Title: secE (Protein translocase subunit SecE), Escherichia coli

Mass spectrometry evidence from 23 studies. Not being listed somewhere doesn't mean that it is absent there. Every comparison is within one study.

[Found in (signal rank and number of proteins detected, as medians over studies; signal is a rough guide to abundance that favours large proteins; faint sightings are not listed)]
• cultured cells (Escherichia coli with Escherichia phage hildybeyeler): #680 of 2400 (1 study)
• cultured cells: #940 of 2100 (16 studies, middle half 690 to 1200)
• biofilm: #1300 of 2400 (1 study)

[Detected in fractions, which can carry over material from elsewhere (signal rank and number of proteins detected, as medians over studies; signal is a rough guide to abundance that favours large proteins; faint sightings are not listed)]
• cultured cells, membranes: #280 of 1300 (1 study)
• cultured cells, membrane vesicles, gradient fraction 5: #510 of 2000 (1 study)
• cultured cells, membrane vesicles, gradient fraction 4: #530 of 2000 (1 study)
• cultured cells, membrane vesicles, gradient fraction 6: #560 of 2000 (1 study)

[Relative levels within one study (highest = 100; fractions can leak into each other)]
• fractions of cultured cells: membrane vesicles, gradient fraction 4 100, membrane vesicles, gradient fraction 5 97, membrane vesicles, gradient fraction 6 83, membrane vesicles, gradient fraction 3 82, down to membrane vesicles 33

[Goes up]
• CP4-57 prophage deletion vs wild type, mid-log in LB — Escherichia coli MG1655 cultures — 1.5× (n=3)
• periplasmic hGH production (Hbp signal peptide) vs empty vector — Escherichia coli W3110 Δrha cells carrying a rhamnose-inducible expression vector, grown in LB — quantified only in Hbp-hGH (n=3)
• periplasmic hGH production (OmpA signal peptide) vs empty vector — Escherichia coli W3110 Δrha cells carrying a rhamnose-inducible expression vector, grown in LB — quantified only in OmpA-hGH (n=3)

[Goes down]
• editing-deficient IleRS vs wild-type IleRS, both with clpB deletion and norvaline added — Escherichia coli K-12 cells — quantified only in wt Nva (n=4)
• norvaline added vs no addition, editing-deficient IleRS with clpB deletion — Escherichia coli K-12 cells — quantified only in ed dclpB blank (n=4)
• exponential phase vs lag phase — OOPS interphase (protein-RNA adducts) from UV-cross-linked Escherichia coli K-12 DH5α cells grown in M9LB medium — 1.9× (n=3)
• early stationary phase vs exponential phase — OOPS interphase (protein-RNA adducts) from UV-cross-linked Escherichia coli K-12 DH5α cells grown in M9LB medium — 1.6× (n=3)

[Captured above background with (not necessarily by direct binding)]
• SecY-SPA pull-down vs control pull-down — anti-FLAG pull-downs of peptidisc-reconstituted membrane proteome from Escherichia coli K-12 cells — quantified only in SecY bait (n=3)